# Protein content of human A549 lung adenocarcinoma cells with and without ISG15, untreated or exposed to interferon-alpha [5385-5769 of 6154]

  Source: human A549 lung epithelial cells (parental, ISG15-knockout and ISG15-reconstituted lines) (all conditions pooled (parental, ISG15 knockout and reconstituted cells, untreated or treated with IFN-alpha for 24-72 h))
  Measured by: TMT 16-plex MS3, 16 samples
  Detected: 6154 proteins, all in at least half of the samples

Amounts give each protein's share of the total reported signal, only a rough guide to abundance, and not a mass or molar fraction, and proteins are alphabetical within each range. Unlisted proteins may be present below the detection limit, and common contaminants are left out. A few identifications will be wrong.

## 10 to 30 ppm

| gene | protein name |
| --- | --- |
| ABCA13 | ATP-binding cassette sub-family A member 13 |
| ABL1 | Tyrosine-protein kinase ABL1 |
| ABRAXAS1 | BRCA1-A complex subunit Abraxas 1 |
| ACD | Adrenocortical dysplasia protein homolog |
| ACOT8 | Acyl-coenzyme A thioesterase 8 |
| ACYP1 | Acylphosphatase-1 |
| AFG2B | ATPase family gene 2 protein homolog B |
| AGPAT2 | 1-acyl-sn-glycerol-3-phosphate acyltransferase beta |
| AK5 | Adenylate kinase isoenzyme 5 |
| AK6 | Adenylate kinase isoenzyme 6 |
| AKT1S1 | Proline-rich AKT1 substrate 1 |
| ALG8 | Dolichyl pyrophosphate Glc1Man9GlcNAc2 alpha-1,3-glucosyltransferase |
| AMZ2 | Archaemetzincin-2 |
| ANAPC16 | Anaphase-promoting complex subunit 16 |
| ANK2 | Ankyrin-2 |
| ANKRD26 | Ankyrin repeat domain-containing protein 26 |
| APBA2 | Amyloid-beta A4 precursor protein-binding family A member 2 |
| APOL1 | Apolipoprotein L1 |
| APOL6 | Apolipoprotein L6 |
| ARHGDIB | Rho GDP-dissociation inhibitor 2 |
| ARHGEF17 | Rho guanine nucleotide exchange factor 17 |
| ARSD | Arylsulfatase D |
| ASL | Argininosuccinate lyase |
| ASXL1 | Polycomb group protein ASXL1 |
| ATF7 | Cyclic AMP-dependent transcription factor ATF-7 |
| ATG2B | Autophagy-related protein 2 homolog B |
| ATG5 | Autophagy protein 5 |
| ATP11B | Phospholipid-transporting ATPase IF |
| ATP5MK | ATP synthase F(0) complex subunit k, mitochondrial |
| ATP6V0A2 | V-type proton ATPase 116 kDa subunit a 2 |
| ATPAF1 | ATP synthase mitochondrial F1 complex assembly factor 1 |
| AURKAIP1 | Small ribosomal subunit protein mS38 |
| AZI2 | 5-azacytidine-induced protein 2 |
| BAG4 | BAG family molecular chaperone regulator 4 |
| BCL7A | B-cell CLL/lymphoma 7 protein family member A |
| BCS1L | Mitochondrial chaperone BCS1 |
| BDH2 | Dehydrogenase/reductase SDR family member 6 |
| BECN1 | Beclin-1 |
| BIRC5 | Baculoviral IAP repeat-containing protein 5 |
| BMAL1 | Basic helix-loop-helix ARNT-like protein 1 |
| BNIP2 | BCL2/adenovirus E1B 19 kDa protein-interacting protein 2 |
| BORCS6 | BLOC-1-related complex subunit 6 |
| BRF1 | Transcription factor IIIB 90 kDa subunit |
| BUB1B | Mitotic checkpoint serine/threonine-protein kinase BUB1 beta |
| BUD13 | BUD13 homolog |
| C1orf198 | Uncharacterized protein C1orf198 |
| C2orf72 | Uncharacterized protein C2orf72 |
| C8orf82 | UPF0598 protein C8orf82 |
| CASP1 | Caspase-1 |
| CBX6 | Chromobox protein homolog 6 |
| CCDC127 | Coiled-coil domain-containing protein 127 |
| CCDC59 | Thyroid transcription factor 1-associated protein 26 |
| CCDC71 | Coiled-coil domain-containing protein 71 |
| CCDC82 | Coiled-coil domain-containing protein 82 |
| CCDC9B | Coiled-coil domain-containing protein 9B |
| CCNH | Cyclin-H |
| CCNYL1 | Cyclin-Y-like protein 1 |
| CD70 | CD70 antigen |
| CDA | Cytidine deaminase |
| CDC20 | Cell division cycle protein 20 homolog |
| CDC42EP3 | Cdc42 effector protein 3 |
| CEACAM1 | Cell adhesion molecule CEACAM1 |
| CEACAM6 | Cell adhesion molecule CEACAM6 |
| CENPQ | Centromere protein Q |
| CEP120 | Centrosomal protein of 120 kDa |
| CEP350 | Centrosome-associated protein 350 |
| CEP89 | Centrosomal protein of 89 kDa |
| CEP97 | Centrosomal protein of 97 kDa |
| CETN3 | Centrin-3 |
| CFAP36 | Cilia- and flagella-associated protein 36 |
| CHML | Rab proteins geranylgeranyltransferase component A 2 |
| CHST14 | Carbohydrate sulfotransferase 14 |
| CKAP2 | Cytoskeleton-associated protein 2 |
| CKMT1A | Creatine kinase U-type, mitochondrial |
| CLIP4 | CAP-Gly domain-containing linker protein 4 |
| CLN5 | Bis(monoacylglycero)phosphate synthase CLN5 |
| CLP1 | Polyribonucleotide 5'-hydroxyl-kinase Clp1 |
| COL5A1 | Collagen alpha-1(V) chain |
| COL5A2 | Collagen alpha-2(V) chain |
| COMTD1 | Catechol O-methyltransferase domain-containing protein 1 |
| COQ8A | Atypical kinase COQ8A, mitochondrial |
| COX18 | Cytochrome c oxidase assembly protein COX18, mitochondrial |
| CRCP | DNA-directed RNA polymerase III subunit RPC9 |
| CYBRD1 | Plasma membrane ascorbate-dependent reductase CYBRD1 |
| DAD1 | Dolichyl-diphosphooligosaccharide--protein glycosyltransferase subunit DAD1 |
| DAXX | Death domain-associated protein 6 |
| DCAKD | Dephospho-CoA kinase domain-containing protein |
| DCUN1D3 | DCN1-like protein 3 |
| DENND1A | DENN domain-containing protein 1A |
| DGKA | Diacylglycerol kinase alpha |
| DHRS13 | Dehydrogenase/reductase SDR family member 13 |
| DHRSX | Polyprenol dehydrogenase |
| DIP2C | Disco-interacting protein 2 homolog C |
| DNAH11 | Dynein axonemal heavy chain 11 |
| DNAJC12 | DnaJ homolog subfamily C member 12 |
| DR1 | Protein Dr1 |
| DTWD2 | tRNA-uridine aminocarboxypropyltransferase 2 |
| DTX2 | Probable E3 ubiquitin-protein ligase DTX2 |
| DUS1L | tRNA-dihydrouridine(16/17) synthase [NAD(P)(+)]-like |
| DUSP4 | Dual specificity protein phosphatase 4 |
| E2F4 | Transcription factor E2F4 |
| EIF2B5 | Translation initiation factor eIF2B subunit epsilon |
| EIF4EBP2 | Eukaryotic translation initiation factor 4E-binding protein 2 |
| EIPR1 | EARP and GARP complex-interacting protein 1 |
| ELL | RNA polymerase II elongation factor ELL |
| EML3 | Echinoderm microtubule-associated protein-like 3 |
| ENPP1 | Ectonucleotide pyrophosphatase/phosphodiesterase family member 1 |
| ENTPD6 | Ectonucleoside triphosphate diphosphohydrolase 6 |
| EPG5 | Ectopic P granules protein 5 homolog |
| EXT1 | Exostosin-1 |
| FAM117B | Protein FAM117B |
| FAM133B | Protein FAM133B |
| FILIP1L | Filamin A-interacting protein 1-like |
| FKBP14 | Peptidyl-prolyl cis-trans isomerase FKBP14 |
| FN3K | Fructosamine-3-kinase |
| FOXJ3 | Forkhead box protein J3 |
| FUCA2 | Plasma alpha-L-fucosidase |
| GALC | Galactocerebrosidase |
| GALT | Galactose-1-phosphate uridylyltransferase |
| GARRE1 | Granule associated Rac and RHOG effector protein 1 |
| GATD1 | Glutamine amidotransferase-like class 1 domain-containing protein 1 |
| GBP2 | Guanylate-binding protein 2 |
| GET4 | Golgi to ER traffic protein 4 homolog |
| GGNBP2 | Gametogenetin-binding protein 2 |
| GNB1L | Guanine nucleotide-binding protein subunit beta-like protein 1 |
| GNPTAB | N-acetylglucosamine-1-phosphotransferase subunits alpha/beta |
| GPATCH11 | G patch domain-containing protein 11 |
| GPNMB | Transmembrane glycoprotein NMB |
| GRB10 | Growth factor receptor-bound protein 10 |
| HASPIN | Serine/threonine-protein kinase haspin |
| HDDC2 | 5'-deoxynucleotidase HDDC2 |
| HEATR5B | HEAT repeat-containing protein 5B |
| HMCES | Abasic site processing protein HMCES |
| HMGA2 | High mobility group protein HMGI-C |
| HMGXB4 | HMG domain-containing protein 4 |
| HOXB8 | Homeobox protein Hox-B8 |
| HPS6 | BLOC-2 complex member HPS6 |
| HSPG2 | Basement membrane-specific heparan sulfate proteoglycan core protein |
| IBA57 | Iron-sulfur cluster assembly factor IBA57, mitochondrial |
| ICE1 | Little elongation complex subunit 1 |
| IER3IP1 | Immediate early response 3-interacting protein 1 |
| IFI30 | Gamma-interferon-inducible lysosomal thiol reductase |
| IFI44 | Interferon-induced protein 44 |
| IFNGR1 | Interferon gamma receptor 1 |
| IFRD1 | Interferon-related developmental regulator 1 |
| IFT172 | Intraflagellar transport protein 172 homolog |
| IFT80 | Intraflagellar transport protein 80 homolog |
| IL4I1 | L-amino-acid oxidase |
| INPP1 | Inositol polyphosphate 1-phosphatase |
| INPP5A | Inositol polyphosphate-5-phosphatase A |
| IP6K1 | Inositol hexakisphosphate kinase 1 |
| IQSEC2 | IQ motif and SEC7 domain-containing protein 2 |
| ITGB3 | Integrin beta-3 |
| JADE1 | Protein Jade-1 |
| KATNAL1 | Katanin p60 ATPase-containing subunit A-like 1 |
| KBTBD2 | Kelch repeat and BTB domain-containing protein 2 |
| KCTD9 | BTB/POZ domain-containing protein KCTD9 |
| KDM5B | Lysine-specific demethylase 5B |
| KIAA2013 | Uncharacterized protein KIAA2013 |
| KIF20B | Kinesin-like protein KIF20B |
| KLHL7 | Kelch-like protein 7 |
| KRIT1 | Krev interaction trapped protein 1 |
| LENG1 | Leukocyte receptor cluster member 1 |
| LGALSL | Galectin-related protein |
| LGMN | Legumain |
| LIPA | Lysosomal acid lipase/cholesteryl ester hydrolase |
| LPIN2 | Phosphatidate phosphatase LPIN2 |
| LRATD2 | Protein LRATD2 |
| LRCH1 | Leucine-rich repeat and calponin homology domain-containing protein 1 |
| LRCH4 | Leucine-rich repeat and calponin homology domain-containing protein 4 |
| LZIC | Protein LZIC |
| MAIP1 | m-AAA protease-interacting protein 1, mitochondrial |
| MAML1 | Mastermind-like protein 1 |
| MAN2B1 | Lysosomal alpha-mannosidase |
| MAP3K1 | Mitogen-activated protein kinase kinase kinase 1 |
| MAP4K5 | Mitogen-activated protein kinase kinase kinase kinase 5 |
| MAPKAPK3 | MAP kinase-activated protein kinase 3 |
| MAST2 | Microtubule-associated serine/threonine-protein kinase 2 |
| MBIP | MAP3K12-binding inhibitory protein 1 |
| MBTPS1 | Membrane-bound transcription factor site-1 protease |
| MCEE | Methylmalonyl-CoA epimerase, mitochondrial |
| MDP1 | Magnesium-dependent phosphatase 1 |
| MEAF6 | Chromatin modification-related protein MEAF6 |
| MED19 | Mediator of RNA polymerase II transcription subunit 19 |
| MEF2D | Myocyte-specific enhancer factor 2D |
| MICALL1 | MICAL-like protein 1 |
| MKLN1 | Muskelin |
| MLLT6 | Protein AF-17 |
| MPP2 | MAGUK p55 subfamily member 2 |
| MTMR1 | Phosphatidylinositol-3-phosphate phosphatase MTMR1 |
| MTMR12 | Myotubularin-related protein 12 |
| MTMR3 | Phosphatidylinositol-3,5-bisphosphate 3-phosphatase MTMR3 |
| MTMR6 | Phosphatidylinositol-3,5-bisphosphate 3-phosphatase MTMR6 |
| MTMR9 | Myotubularin-related protein 9 |
| MTRES1 | Mitochondrial transcription rescue factor 1 |
| MTX3 | Metaxin-3 |
| MYADM | Myeloid-associated differentiation marker |
| MYC | Myc proto-oncogene protein |
| MYO1F | Unconventional myosin-If |
| NACC2 | Nucleus accumbens-associated protein 2 |
| NAPRT | Nicotinate phosphoribosyltransferase |
| NDUFAF8 | NADH dehydrogenase [ubiquinone] 1 alpha subcomplex assembly factor 8 |
| NECTIN3 | Nectin-3 |
| NFRKB | Nuclear factor related to kappa-B-binding protein |
| NGLY1 | Peptide-N(4)-(N-acetyl-beta-glucosaminyl)asparagine amidase |
| NME7 | Nucleoside diphosphate kinase homolog 7 |
| NOL4L | Nucleolar protein 4-like |
| NUDT16L1 | Tudor-interacting repair regulator protein |
| NUDT8 | Mitochondrial coenzyme A diphosphatase NUDT8 |
| NXN | Nucleoredoxin |
| OPLAH | 5-oxoprolinase |
| OSBPL9 | Oxysterol-binding protein-related protein 9 |
| OVCA2 | Esterase OVCA2 |
| P4HTM | Transmembrane prolyl 4-hydroxylase |
| PAFAH2 | Platelet-activating factor acetylhydrolase 2, cytoplasmic |
| PAXIP1 | PAX-interacting protein 1 |
| PCIF1 | mRNA (2'-O-methyladenosine-N(6)-)-methyltransferase |
| PCMTD1 | Protein-L-isoaspartate O-methyltransferase domain-containing protein 1 |
| PCYOX1L | Prenylcysteine oxidase 1-like |
| PEX5 | Peroxisomal targeting signal 1 receptor |
| PGAP6 | Post-GPI attachment to proteins factor 6 |
| PHF20 | PHD finger protein 20 |
| PIAS4 | E3 SUMO-protein ligase PIAS4 |
| PIGW | Glucosaminyl-phosphatidylinositol-acyltransferase PIGW |
| PIGX | GPI alpha-1,4-mannosyltransferase I, stabilizing subunit |
| PIH1D1 | PIH1 domain-containing protein 1 |
| PIP5K1A | Phosphatidylinositol 4-phosphate 5-kinase type-1 alpha |
| PLAUR | Urokinase plasminogen activator surface receptor |
| PLEKHA7 | Pleckstrin homology domain-containing family A member 7 |
| PLEKHB2 | Pleckstrin homology domain-containing family B member 2 |
| PLEKHM2 | Pleckstrin homology domain-containing family M member 2 |
| PLSCR4 | Phospholipid scramblase 4 |
| PMF1 | Polyamine-modulated factor 1 |
| POGK | Pogo transposable element with KRAB domain |
| POGLUT1 | Protein O-glucosyltransferase 1 |
| POLR1D | DNA-directed RNA polymerases I and III subunit RPAC2 |
| POLR2F | DNA-directed RNA polymerases I, II, and III subunit RPABC2 |
| PPP1R14B | Protein phosphatase 1 regulatory subunit 14B |
| PRAF2 | PRA1 family protein 2 |
| PRAG1 | Inactive tyrosine-protein kinase PRAG1 |
| PRICKLE2 | Prickle-like protein 2 |
| PRSS23 | Serine protease 23 |
| PTEN | Phosphatidylinositol 3,4,5-trisphosphate 3-phosphatase and dual-specificity protein phosphatase PTEN |
| PTGR3 | Prostaglandin reductase 3 |
| PTPMT1 | Phosphatidylglycerophosphatase and protein-tyrosine phosphatase 1 |
| PTRH1 | Peptidyl-tRNA hydrolase |
| PYCARD | Apoptosis-associated speck-like protein containing a CARD |
| PYGO2 | Pygopus homolog 2 |
| R3HDM1 | R3H domain-containing protein 1 |
| RABAC1 | Prenylated Rab acceptor protein 1 |
| RANBP10 | Ran-binding protein 10 |
| RANBP9 | Ran-binding protein 9 |
| RAPGEF2 | Rap guanine nucleotide exchange factor 2 |
| RAPGEF6 | Rap guanine nucleotide exchange factor 6 |
| RBL2 | Retinoblastoma-like protein 2 |
| RBM15B | Putative RNA-binding protein 15B |
| RBM4B | RNA-binding protein 4B |
| RBPMS | RNA-binding protein with multiple splicing |
| RC3H1 | Roquin-1 |
| RCC1L | RCC1-like G exchanging factor-like protein |
| REL | Proto-oncogene c-Rel |
| REPIN1 | DNA-binding protein REPIN1 |
| REST | RE1-silencing transcription factor |
| RFX1 | MHC class II regulatory factor RFX1 |
| RHBDD2 | Rhomboid domain-containing protein 2 |
| RHBDD3 | Rhomboid domain-containing protein 3 |
| RIN3 | Ras and Rab interactor 3 |
| RIOK1 | Serine/threonine-protein kinase RIO1 |
| RIOX1 | Ribosomal oxygenase 1 |
| RLF | Zinc finger protein Rlf |
| RMDN2 | Regulator of microtubule dynamics protein 2 |
| RNF123 | E3 ubiquitin-protein ligase RNF123 |
| RNF135 | E3 ubiquitin-protein ligase RNF135 |
| RNF149 | E3 ubiquitin-protein ligase RNF149 |
| RNF41 | E3 ubiquitin-protein ligase NRDP1 |
| RNF5 | E3 ubiquitin-protein ligase RNF5 |
| RPE | Ribulose-phosphate 3-epimerase |
| RPIA | Ribose-5-phosphate isomerase |
| RPUSD3 | Mitochondrial mRNA pseudouridine synthase RPUSD3 |
| S100PBP | S100P-binding protein |
| SAP30 | Histone deacetylase complex subunit SAP30 |
| SDSL | Serine dehydratase-like |
| SEC14L1 | SEC14-like protein 1 |
| SEMA4B | Semaphorin-4B |
| SEMA4D | Semaphorin-4D |
| SFXN4 | Sideroflexin-4 |
| SHOC2 | Leucine-rich repeat protein SHOC-2 |
| SLC16A6 | Monocarboxylate transporter 7 |
| SLC25A16 | Solute carrier family 25 member 16 |
| SLC26A6 | Solute carrier family 26 member 6 |
| SLC27A1 | Long-chain fatty acid transport protein 1 |
| SLC30A6 | Zinc transporter 6 |
| SLC39A11 | Zinc transporter ZIP11 |
| SLC6A6 | Sodium- and chloride-dependent taurine transporter |
| SMIM13 | Small integral membrane protein 13 |
| SNAPC1 | snRNA-activating protein complex subunit 1 |
| SNRNP48 | U11/U12 small nuclear ribonucleoprotein 48 kDa protein |
| SNUPN | Snurportin-1 |
| SNX19 | Sorting nexin-19 |
| SNX7 | Sorting nexin-7 |
| SPATA33 | Spermatogenesis-associated protein 33 |
| SPG11 | Spatacsin |
| SPP1 | Osteopontin |
| STING1 | Stimulator of interferon genes protein |
| SUPT7L | STAGA complex 65 subunit gamma |
| SURF2 | Surfeit locus protein 2 |
| TAB1 | TGF-beta-activated kinase 1 and MAP3K7-binding protein 1 |
| TAB2 | TGF-beta-activated kinase 1 and MAP3K7-binding protein 2 |
| TAF3 | Transcription initiation factor TFIID subunit 3 |
| TAF5 | Transcription initiation factor TFIID subunit 5 |
| TASP1 | Threonine aspartase 1 |
| TATDN3 | Deoxyribonuclease TATDN3 |
| TBC1D1 | TBC1 domain family member 1 |
| TBCC | Tubulin-specific chaperone C |
| TCEAL3 | Transcription elongation factor A protein-like 3 |
| TDP1 | Tyrosyl-DNA phosphodiesterase 1 |
| TENM3 | Teneurin-3 |
| TFPI | Tissue factor pathway inhibitor |
| TGFB1I1 | Transforming growth factor beta-1-induced transcript 1 protein |
| THBS1 | Thrombospondin-1 |
| THEMIS2 | Protein THEMIS2 |
| THUMPD2 | U6 snRNA (guanine-N(2))-methyltransferase THUMPD2 |
| TMED8 | Protein TMED8 |
| TMEM120A | Transmembrane protein 120A |
| TMEM135 | Transmembrane protein 135 |
| TMEM181 | Transmembrane protein 181 |
| TMEM205 | Transmembrane protein 205 |
| TMEM237 | Transmembrane protein 237 |
| TMEM41A | Transmembrane protein 41A |
| TMEM59 | Transmembrane protein 59 |
| TMEM63B | Mechanosensitive cation channel TMEM63B |
| TMEM94 | Transmembrane protein 94 |
| TMT1B | Thiol S-methyltransferase TMT1B |
| TMUB2 | Transmembrane and ubiquitin-like domain-containing protein 2 |
| TNFAIP8 | Tumor necrosis factor alpha-induced protein 8 |
| TONSL | Tonsoku-like protein |
| TPRKB | EKC/KEOPS complex subunit TPRKB |
| TRAF7 | E3 ubiquitin-protein ligase TRAF7 |
| TRAPPC12 | Trafficking protein particle complex subunit 12 |
| TRAPPC2 | Trafficking protein particle complex subunit 2 |
| TRAPPC2L | Trafficking protein particle complex subunit 2-like protein |
| TRERF1 | Transcriptional-regulating factor 1 |
| TRIM26 | Tripartite motif-containing protein 26 |
| TRIM38 | E3 ubiquitin-protein ligase TRIM38 |
| TRIM65 | E3 ubiquitin-protein ligase TRIM65 |
| TRMT10A | tRNA methyltransferase 10 homolog A |
| TRPM4 | Transient receptor potential cation channel subfamily M member 4 |
| TRPT1 | tRNA 2'-phosphotransferase 1 |
| TSC2 | Tuberin |
| TSC22D4 | TSC22 domain family protein 4 |
| TSPYL1 | Testis-specific Y-encoded-like protein 1 |
| TSSC4 | U5 small nuclear ribonucleoprotein TSSC4 |
| TTC38 | Tetratricopeptide repeat protein 38 |
| TUBB4A | Tubulin beta-4A chain |
| TUBGCP5 | Gamma-tubulin complex component 5 |
| UAP1 | UDP-N-acetylhexosamine pyrophosphorylase |
| UBAP1 | Ubiquitin-associated protein 1 |
| UBE2T | Ubiquitin-conjugating enzyme E2 T |
| UBQLN1 | Ubiquilin-1 |
| UCKL1 | Uridine-cytidine kinase-like 1 |
| USP18 | Ubl carboxyl-terminal hydrolase 18 |
| VMA12 | Vacuolar ATPase assembly protein VMA12 |
| VPS51 | Vacuolar protein sorting-associated protein 51 homolog |
| VPS8 | Vacuolar protein sorting-associated protein 8 homolog |
| WASF1 | Actin-binding protein WASF1 |
| WDR25 | WD repeat-containing protein 25 |
| WDR73 | Integrator complex assembly factor WDR73 |
| WDR91 | WD repeat-containing protein 91 |
| WWOX | WW domain-containing oxidoreductase |
| XPO6 | Exportin-6 |
| XXYLT1 | Xyloside xylosyltransferase 1 |
| ZBTB21 | Zinc finger and BTB domain-containing protein 21 |
| ZBTB38 | Zinc finger and BTB domain-containing protein 38 |
| ZBTB7A | Zinc finger and BTB domain-containing protein 7A |
| ZC3H7B | Zinc finger CCCH domain-containing protein 7B |
| ZDHHC20 | Palmitoyltransferase ZDHHC20 |
| ZFAND1 | AN1-type zinc finger protein 1 |
| ZFAND3 | AN1-type zinc finger protein 3 |
| ZFAND5 | AN1-type zinc finger protein 5 |
| ZFYVE27 | Protrudin |
| ZNF143 | Zinc finger protein 143 |
| ZNF451 | E3 SUMO-protein ligase ZNF451 |
| ZNF644 | Zinc finger protein 644 |
| ZNF652 | Zinc finger protein 652 |
| ZNF703 | Zinc finger protein 703 |